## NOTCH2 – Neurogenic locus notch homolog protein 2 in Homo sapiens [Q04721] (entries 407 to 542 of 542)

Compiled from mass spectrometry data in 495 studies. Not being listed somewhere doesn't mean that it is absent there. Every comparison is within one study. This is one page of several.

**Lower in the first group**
  small extracellular vesicles from the supernatant of human iPSC-derived astrocytes; TNFα and IL-1β stimulation (14 days) vs unstimulated: 2.1× (n=5)
  human K029A melanoma cells; pitavastatin plus GGPP vs pitavastatin alone, in BRAF-inhibitor resistant cells: 1.3× (n=3)
  immortalized human KM155C25 skeletal muscle satellite cells; differentiation day 1 (24 h) vs proliferating myoblasts (day -1): 1.5× (n=3)
  immortalized human KM155C25 skeletal muscle satellite cells; differentiation day 2 (48 h) vs proliferating myoblasts (day -1): 2× (n=3)
  immortalized human KM155C25 skeletal muscle satellite cells; differentiation day 3 (72 h) vs proliferating myoblasts (day -1): 2.1× (n=3)
  immortalized human KM155C25 skeletal muscle satellite cells; differentiation day 4 (96 h) vs proliferating myoblasts (day -1): 2.1× (n=3)
  human LNCaP prostate cancer cells vs human RWPE-1 benign prostate epithelial cells; LNCaP prostate cancer cells vs benign RWPE-1 cells, both in MEM: 2.7× (n=3)
  membrane proteins from human lung adenocarcinoma cell lines; CL1-5 cell line vs CL1-0 cell line: 1.6× (n=3)
  early-stage non-small cell lung cancer tumours; large cell neuroendocrine carcinoma vs adenocarcinoma: 1.3× (n=10)
  human MCF7 breast cancer cells; STARD7 shRNA knockdown vs control shRNA: 3.8× (n=3)
  human MDA-MB-231 breast cancer cells; CASP3 shRNA vs scrambled shRNA, 3 days after transduction: 1.5× (n=2)
  human MDA-MB-231 breast cancer cells; actinomycin D (18 h) vs untreated: 1.5× (n=5)
  primary human myotubes differentiated in culture from skeletal muscle myoblasts in serum-free medium; IGF1 supplementation vs none, day 3 of differentiation: 1.9× (n=4)
  primary human myotubes differentiated in culture from skeletal muscle myoblasts in serum-free medium; IGF1 supplementation vs none, day 9 of differentiation: 2.2× (n=4)
  primary human myotubes differentiated in culture from skeletal muscle myoblasts in serum-free medium; IGF1 supplementation vs none, day 10 of differentiation: 3.3× (n=4)
  primary human myotubes differentiated in culture from skeletal muscle myoblasts in serum-free medium; day 10 vs day 1 of differentiation, without IGF1: 3.2× (n=4)
  primary human myotubes differentiated in culture from skeletal muscle myoblasts in serum-free medium; day 10 vs day 1 of differentiation, with IGF1: 7.4× (n=4)
  human induced pluripotent stem cell-derived retinal pigment epithelium monolayers; 12 h after enzymatic dissociation vs undissociated monolayer: 1.4× (n=3)
  in vitro differentiated human SGBS adipocytes; rosiglitazone vs DMSO (8 days): 1.5× (n=3)
  in vitro differentiated human SGBS adipocytes; 10 µM TBBPS vs DMSO (8 days): 1.5× (n=4)
  in vitro differentiated human SGBS adipocytes; 10 µM TCBPS vs DMSO (8 days): 1.6× (n=4)
  human SH-SY5Y neuroblastoma cells; differentiated vs undifferentiated, wild type: 1.6× (n=3)
  human SKBR3 cells; 10-fold excess cysteine vs complete medium (24 h): 2× (n=3)
  human SW620 colorectal adenocarcinoma cells vs human SW480 colorectal adenocarcinoma cells; SW620 vs SW480 cells: 2.5× (n=3)
  tissue-engineered human veins; reconditioning with whole blood vs decellularized: 1.5× (n=15)
  human WPMY-1 prostate stromal cells; miR-141 overexpression vs scrambled control: 1.6× (n=3)

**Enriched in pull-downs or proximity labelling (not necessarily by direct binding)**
  streptavidin pull-downs from human 16HBE bronchial epithelial cells; CAR-BirA BioID vs control construct: quantified only in CAR-BirA (n=4)
  PhastID proximity-labeling streptavidin pull-downs from human A549 cells; wild-type KRAS PhastID pull-down vs no-bait control: 32× (n=3)
  PhastID proximity-labeling streptavidin pull-downs from human A549 cells; KRAS G12C PhastID pull-down vs no-bait control: 27× (n=3)
  PhastID proximity-labeling streptavidin pull-downs from human A549 cells; KRAS G12D PhastID pull-down vs no-bait control: 27× (n=3)
  PhastID proximity-labeling streptavidin pull-downs from human A549 cells; KRAS G12V PhastID pull-down vs no-bait control: 13× (n=3)
  extracellular vesicles from primary human adipose-derived stem/stromal cells cultured in serum-free medium vs conditioned medium of primary human adipose-derived stem/stromal cells cultured in serum-free medium; extracellular vesicles vs conditioned medium: quantified only in ASC vesicles (n=3)
  streptavidin pull-downs from human cells expressing MyrPalm-BirA*; biotin vs no biotin in MyrPalm-BirA* cells: 3.1× (n=4)
  avidin pull-downs from cultured human epithelial cells surface-labelled on ice; furan-biotin BF with NBS oxidation vs DMSO only: quantified only in BF + NBS (n=3)
  biotinylated DNA pull-downs from nuclear extracts of human glioblastoma stem cells; IQGAP3 promoter region 2 DNA pull-down vs control pull-down: 7.6× (n=2)
  BirA*-FLAG bait BioID streptavidin pull-downs from human Flp-In T-REx 293 cells; Kir2.1 wild-type BioID vs transmembrane control BioID: 7.2× (n=3)
  streptavidin pull-downs from human Flp-In T-REx HEK293 cells expressing BirA* fusion proteins, treated with tetracycline and biotin; EPHB6-BirA*-FLAG pull-down vs YFP-BirA*-FLAG control: 64× (n=3)
  streptavidin pull-downs of biotinylated proteins from human HEK293 cells; TurboID-CFTR WT pull-down vs non-transfected cells: quantified only in TurboID-CFTR WT (n=4)
  streptavidin pull-downs of miniTurbo proximity labelling in human Flp-In T-REx 293 cells; LYN-miniTurbo pull-down vs GFP-miniTurbo, both DMSO: 7.6× (n=3)
  pull-downs with recombinant K57A-Rlig1 from lysates of human HEK293 Rlig1-knockout cells vs pull-downs with beads alone from lysates of human HEK293 Rlig1-knockout cells; K57A-Rlig1 pull-down vs bead control, unstressed cells: 7.4× (n=3)
  pull-downs with recombinant K57A-Rlig1 from lysates of human HEK293 Rlig1-knockout cells vs pull-downs with beads alone from lysates of human HEK293 Rlig1-knockout cells; K57A-Rlig1 pull-down vs bead control, menadione-treated cells: 7.5× (n=3)
  streptavidin pull-downs of biotinylated proteins from human Flp-In T-REx 293 cells expressing TurboID fusions; TurboID-TMEM192 vs cytosolic TurboID-NES, both after starvation and replenishment: 14× (n=3)
  anti-FLAG Virotrap particle pull-downs from human HEK293T cells; mature ISG15 bait vs eDHFR bait, both with interferon-α for 24 h: 2.6× (n=4)
  anti-FLAG Virotrap particle pull-downs from human HEK293T cells; non-conjugatable ISG15 bait vs eDHFR bait, both with interferon-α for 24 h: 2.2× (n=4)
  anti-FLAG Virotrap particle pull-downs from human HEK293T cells; ISG15 precursor bait vs eDHFR bait, both with interferon-α for 24 h: 2.3× (n=4)
  anti-GFP pull-downs from human HEK293T cells transiently expressing GFP-fusion proteins; GFP-TRIB3 pull-down vs GFP alone: quantified only in TRIB3 WT (n=3)
  anti-GFP pull-downs from human HEK293T cells transiently expressing GFP-fusion proteins; GFP-TRIB3 N-terminal deletion pull-down vs GFP alone: quantified only in TRIB3 dN (n=3)
  anti-GFP pull-downs from human HEK293T cells transiently expressing GFP-fusion proteins; GFP-TRIB3 C-terminal deletion pull-down vs GFP alone: quantified only in TRIB3 dC (n=3)
  cell surface of human 293T cells; biotinylated glycoproteins vs non-biotinylated background, parental cells: 230× (n=4)
  cell surface of human 293T cells; biotinylated glycoproteins vs non-biotinylated background, TECPR2 mutant cells: 320× (n=4)
  streptavidin pull-downs from human HEK293T cells; miniTurbo-CSNK1G1 (30 min biotin) vs miniTurbo-V5 alone (60 min biotin): quantified only in CK1γ1 bait (n=3)
  streptavidin pull-downs from human HEK293T cells; miniTurbo-CSNK1G3 (30 min biotin) vs miniTurbo-V5 alone (60 min biotin): quantified only in CK1γ3 bait (n=3)
  BioID streptavidin pull-downs from human HEK293T cells; TRMT112-BirA* pull-down vs BirA* alone: 2.9× (n=5)
  Virotrap particle anti-FLAG pull-downs from human HEK293T cells; PXN full-length pull-down vs eDHFR control: 2.2× (n=3)
  Virotrap particle anti-FLAG pull-downs from human HEK293T cells; PXN N-terminal proteoform pull-down vs eDHFR control: 3× (n=3)
  anti-FLAG pull-downs from human HEK293T cells transiently transfected with 3xFLAG-TMEM106B; wild-type FLAG-TMEM106B pull-down vs negative control: 3.4× (n=3)
  anti-FLAG pull-downs from human HEK293T cells transiently transfected with 3xFLAG-TMEM106B; FLAG-TMEM106B K3A/K14A pull-down vs negative control: 3.5× (n=3)
  anti-FLAG pull-downs from human HEK293T cells transiently transfected with 3xFLAG-TMEM106B; FLAG-TMEM106B C61S/C64S pull-down vs negative control: 2.1× (n=3)
  anti-FLAG pull-downs from human HEK293T cells co-expressing PLD3 and FICD; PLD3-FLAG pull-down vs untagged PLD3 control: quantified only in PLD3-FLAG bait (n=3)
  streptavidin pull-downs from human HEK293 T-REx cells expressing BirA*-FLAG fusions, induced with tetracycline and treated with biotin; EPHA2-BirA*-FLAG BioID vs YFP-BirA*-FLAG control: 47× (n=3)
  streptavidin pull-downs of biotinylated proteins from human HEK293 T-REx cells expressing miniTurboID-V5; PRICKLE3 miniTurboID vs miniTurboID alone: 3.5× (n=5)
  streptavidin pull-downs from human HLF hepatocellular carcinoma cells expressing doxycycline-induced BirA-tagged proteins; BirA-alpha-catenin pull-down vs BirA empty vector: quantified only in BirA-CTNNA1 (n=3)
  anti-FLAG pull-downs from human MDA-MB-231 cells; Flag-UBL3 pull-down vs Flag empty vector: 12× (n=3)
  anti-FLAG pull-downs from human MDA-MB-231 cells; Flag-UBL3 pull-down vs Flag-UBL3 C113/114A mutant pull-down: 41× (n=3)
  streptavidin pull-downs of cell-surface proximity-labelled human MEL562 melanoma cells; TLR7 probe vs IgG control: 47× (n=3)
  streptavidin pull-downs of newly synthesized extracellular matrix proteins from human NCI-H358 lung carcinoma cell tumoroids; Ac4GalNAz-labelled pull-down vs vehicle (DMSO) pull-down: quantified only in tumoroid Ac4GalNAz (n=4)
  streptavidin pull-downs from patient-derived glioblastoma culture U3047MG; endocytosed biotinylated capture vs control capture, hypoxia: quantified only in Endocytosed hypoxia (n=3)
  anti-GFP pull-downs from human U2OS cells; GFP-VPS4a pull-down vs GFP control pull-down: quantified only in VPS4a bait (n=3)
  immunoprecipitates from human U2OS cells; MCL1 pull-down vs control IgG, in control siRNA cells: quantified only in MCL1 IP, control siRNA (n=3)
  immunoprecipitates from human U2OS cells; MCL1 pull-down vs control IgG, in HUWE1 siRNA cells: quantified only in MCL1 IP, HUWE1 knockdown (n=3)
  streptavidin pull-downs from human U87MG glioma cells; surface-biotinylated capture vs control capture, normoxia: 15× (n=3)
  streptavidin pull-downs from human U87MG glioma cells; surface-biotinylated capture vs control capture, hypoxia: 26× (n=3)
  streptavidin pull-downs from human U87MG glioma cells; endocytosed biotinylated capture vs control capture, normoxia: 5.7× (n=3)
  streptavidin pull-downs from human U87MG glioma cells; endocytosed biotinylated capture vs control capture, hypoxia: 13× (n=3)

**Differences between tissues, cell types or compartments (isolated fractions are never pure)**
  Homo sapiens; primary adipocytes vs stromal vascular fraction: 1.8× higher (n=7)
  Homo sapiens culture medium; CAF secretome vs colorectal cancer cell secretome: 1.5× higher (n=9)
  Homo sapiens; cancer-associated fibroblasts vs cancer cell lines: 5.8× higher (n=3)
  Homo sapiens cardiac progenitor cells extracellular vesicles; P1 subpopulation vs unfractionated bulk sEVs: 1.9× higher (n=4)
  Homo sapiens CD4+ T cells; membrane/organelle fraction vs cytosol, resting cells: 2.9× higher (n=3)
  Homo sapiens; fibroblasts vs iPSCs: 4.2× higher (n=3)
  Homo sapiens; foreskin fibroblasts vs H9 embryonic stem cells: 2.2× higher (n=3)
  Homo sapiens; foreskin fibroblasts vs HS980 embryonic stem cells: 2.2× higher (n=3)
  human HEK293T cells expressing cleavable epitope-tagged REEP5; microsomes vs cell lysate: 2.4× higher (n=3)
  human HEK293T cells expressing cleavable epitope-tagged SEC61b; microsomes vs cell lysate: 1.5× higher (n=3)
  Homo sapiens; hepatic stellate cells vs hepatocytes: 20× higher (n=3)
  Homo sapiens; HLE cells vs PH5CH hepatocytes: 1.9× higher (n=3)
  extracellular vesicles from conditioned medium of human Jurkat cells; 30,000 g pellet vs 10,000 g pellet: 1.6× higher (n=3)
  extracellular vesicles from conditioned medium of human Jurkat cells; 100,000 g pellet vs 10,000 g pellet: 2.3× higher (n=3)
  extracellular vesicles from human MDA-MB-231 breast cancer cells; MoVes vs small EVs: 3.2× lower (n=3)
  Homo sapiens; RKO cells vs iPSCs: 1.3× higher (n=3)
  Homo sapiens cell surface; RS4;11 B-ALL cells vs EBV B lymphoblastoid cells: 16× higher (n=3)
  human SW480 colorectal cancer cells; small extracellular vesicles vs cell lysate: quantified only in SW480 sEV (n=3)
  Homo sapiens trophectoderm stem cells; extracellular vesicles vs whole cell lysate: 19× higher (n=6)
  Homo sapiens; whole adipose tissue vs stromal vascular fraction: 1.6× higher (n=7)

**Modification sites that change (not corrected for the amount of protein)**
  K2101 acetylation (Q04721): human JJN3 multiple myeloma cells; KANSL2 knockout vs wild type: 1.8× higher (n=4)
  S1708 phosphorylation (Q04721): human RPE-1 retinal pigment epithelial cells; kinase-dead DYRK1A(K188R)-SFB vs wild-type DYRK1A-SFB overexpression: 1.4× lower (n=4)
  S1722 phosphorylation (Q04721): human PANC-1 pancreatic carcinoma cells; vvDD-IL2 vaccinia virus infection vs mock: 3.2× higher (n=4)
  S1745 phosphorylation (Q04721): human cardiac myocytes (HCM) in culture; 10% serum (10 min) vs untreated: 9× lower (n=4)
  S1745 phosphorylation (Q04721): human DLD-1 cells; 10% serum (10 min) vs untreated: 2.7× lower (n=4)
  S1778 phosphorylation (Q04721): human retinal pigment epithelial cells; USP7 inhibitor (2 h) vs untreated: 1.3× lower (n=3)
  S1778 phosphorylation (Q04721): human retinal pigment epithelial cells; okadaic acid vs untreated: 1.5× lower (n=3)
  S1778 phosphorylation (Q04721): human skin-derived mast cells cultured from skin; SCF (8 min) vs untreated: 3.8× higher (n=3)
  S1778 phosphorylation (Q04721): human skin-derived mast cells cultured from skin; SCF (30 min) vs untreated: 4.7× higher (n=3)
  S1778 phosphorylation (Q04721): human skin-derived mast cells cultured from foreskin tissue; SCF (8 min) vs untreated: 3.8× higher (n=3)
  S1778 phosphorylation (Q04721): human skin-derived mast cells cultured from foreskin tissue; SCF (30 min) vs untreated: 4.7× higher (n=3)
  S1804 phosphorylation (Q04721): human pluripotent stem cells differentiating into cerebral organoids; 8 days vs 0 min of differentiation: 1.4× higher (n=4)
  S1841 and/or S1842 phosphorylation (Q04721): differentiated human SGBS adipocytes at day 12; 2 µM rosiglitazone vs solvent control: 4.1× lower (n=4)
  S1845 phosphorylation (Q04721): differentiated human SGBS adipocytes at day 12; 2 µM rosiglitazone vs solvent control: 3.7× lower (n=4)
  S2070 phosphorylation (Q04721): human OVCAR5 ovarian cancer cells; cisplatin for 24 h vs untreated, V5-CT45 cells: 1.9× lower (n=4)
  S2081 phosphorylation (Q04721): human BT-474 cells; 10% serum (10 min) vs untreated: 1.5× lower (n=4)
  S2081 phosphorylation (Q04721): human cardiac myocytes (HCM) in culture; 10% serum (10 min) vs untreated: 2.9× lower (n=4)
  S2081 phosphorylation (Q04721): human DLD-1 cells; 10% serum (10 min) vs untreated: 2× lower (n=4)
  S2081 phosphorylation (Q04721): human HaCaT cells; 10% serum (10 min) vs untreated: 2× lower (n=4)
  S2081 phosphorylation (Q04721): human HCT116 cells; Salmonella infection for 2 h vs 30 min: 1.6× lower (n=3)
  S2081 phosphorylation (Q04721): human MIA PaCa-2 cells; 10% serum (10 min) vs untreated: 3.7× lower (n=4)
  S2081 phosphorylation (Q04721): human ML-1 cells; 10% serum (10 min) vs untreated: 3.3× lower (n=4)
  S2081 phosphorylation (Q04721): human OVCAR5 ovarian cancer cells; cisplatin for 24 h vs untreated, V5-CT45 cells: 1.8× lower (n=4)
  S2081 phosphorylation (Q04721): differentiated human SGBS adipocytes at day 12; 2 µM rosiglitazone vs solvent control: 4.7× lower (n=4)
  S2081 phosphorylation (Q04721): differentiated human SGBS adipocytes at day 12 vs human SGBS preadipocytes; differentiated adipocytes (solvent) vs preadipocytes: quantified only in solvent (n=4)
  S2093 phosphorylation (Q04721): human D425 medulloblastoma cells; Prostetin (250 nM, 1 h) vs DMSO, both stimulated with bFGF: 2.1× lower (n=3)
  S2115 phosphorylation (Q04721): human cardiac myocytes (HCM) in culture; 10% serum (10 min) vs untreated: 2.2× lower (n=4)
  S2115 phosphorylation (Q04721): human DLD-1 cells; 10% serum (10 min) vs untreated: 1.6× lower (n=4)
  S2115 phosphorylation (Q04721): human HaCaT cells; 10% serum (10 min) vs untreated: 2.3× lower (n=4)
  S2115 phosphorylation (Q04721): human ML-1 cells; 10% serum (10 min) vs untreated: 1.8× lower (n=4)
  S2115 phosphorylation (Q04721): human PANC-1 pancreatic carcinoma cells; vvDD-IL2 vaccinia virus infection vs mock: 1.4× higher (n=4)
  S2115 phosphorylation (Q04721): human RPE1 epithelial cells; DYRK1B-SFB overexpression (doxycycline, 36 h) vs DYRK1B control line: 1.4× higher (n=2)
  S2115 phosphorylation (Q04721): human pluripotent stem cells differentiating into cerebral organoids; 4 days vs 0 min of differentiation: 1.6× lower (n=4)
  S2115 phosphorylation (Q04721): human pluripotent stem cells differentiating into cerebral organoids; 8 days vs 0 min of differentiation: 1.5× lower (n=4)
  T1716 phosphorylation (Q04721): human BT-474 cells; 10% serum (10 min) vs untreated: 2× lower (n=4)
  T1716 phosphorylation (Q04721): human HaCaT cells; 10% serum (10 min) vs untreated: 61× lower (n=4)
  T1716 phosphorylation (Q04721): human ML-1 cells; 10% serum (10 min) vs untreated: 1.6× lower (n=4)
  T1802 phosphorylation (Q04721): human cardiac myocytes (HCM) in culture; 10% serum (10 min) vs untreated: 1.8× lower (n=4)
  T1802 phosphorylation (Q04721): human DLD-1 cells; 10% serum (10 min) vs untreated: 1.6× lower (n=4)
  T1802 phosphorylation (Q04721): human ML-1 cells; 10% serum (10 min) vs untreated: 35× lower (n=4)
  T1830 phosphorylation (Q04721): human cardiac myocytes (HCM) in culture; 10% serum (10 min) vs untreated: 14× lower (n=4)
  T1830 phosphorylation (Q04721): human DLD-1 cells; 10% serum (10 min) vs untreated: 4.1× lower (n=4)